## SAD2 Importin beta-like SAD2 in Arabidopsis thaliana [F4IRR2]

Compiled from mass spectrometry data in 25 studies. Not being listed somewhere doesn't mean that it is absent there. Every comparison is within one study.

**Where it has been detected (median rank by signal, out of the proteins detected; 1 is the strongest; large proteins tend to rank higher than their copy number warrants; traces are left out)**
- mature pollen | #1200 of 3700 (1 study)
- leaf epidermis | #1400 of 3700 (1 study)
- root | #2100 of 6600 (5 studies, 750 to 3600)
- leaf epidermis (Arabidopsis thaliana with Fusarium graminearum) | #1800 of 3600 (1 study)
- whole plant | #2200 of 4900 (3 studies, 1800 to 3200)
- seedling | #2500 of 4300 (7 studies, 1400 to 2900)
- rosette | #2800 of 4600 (2 studies, 2400 to 3100)
- cultured cells | #3000 of 5100 (2 studies, 2000 to 4000)
- shoot | #3100 of 5200 (4 studies, 1000 to 3900)
- seed | #4100 of 7800 (1 study)

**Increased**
- phosphate vs phosphate-starved — Arabidopsis thaliana suspension cell cultures — 1.6x (n=4)
- imbibed (48 h) vs after-ripened seeds, monosomal fraction — seeds of Arabidopsis thaliana accession Col-0 — 2.7x (n=3)

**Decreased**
- Cvi-0 vs Col-0, imbibed seeds, monosomal fraction — seeds of Arabidopsis thaliana accession Cvi-0 vs seeds of Arabidopsis thaliana accession Col-0 — 4.1x (n=3)
- gun1-101 clpc1 double mutant (20 days) vs wild type (11 days) — seedlings of Arabidopsis thaliana Col-0 — 1.6x (n=3)

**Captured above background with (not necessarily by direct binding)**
- 5PCP-InsP5 bead pull-down vs control beads — shoots of 3-week-old Arabidopsis thaliana seedlings — quantified only in InsP7 analog beads (n=2)